Fam50b (Protein FAM50B), Mus musculus

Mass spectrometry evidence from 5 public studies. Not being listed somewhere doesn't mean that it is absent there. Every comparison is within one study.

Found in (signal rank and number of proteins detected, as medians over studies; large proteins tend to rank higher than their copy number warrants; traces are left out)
NIH-3T3 cells; no. 2600 of 5700 (1 study)
round spermatids; no. 3700 of 7000 (1 study)
testis; no. 5000 of 8400 (1 study)
striatum; no. 5000 of 7800 (1 study)

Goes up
kidney of C57BL/6J mice | 4 weeks vs 1 week of age | 1.8x (n=10)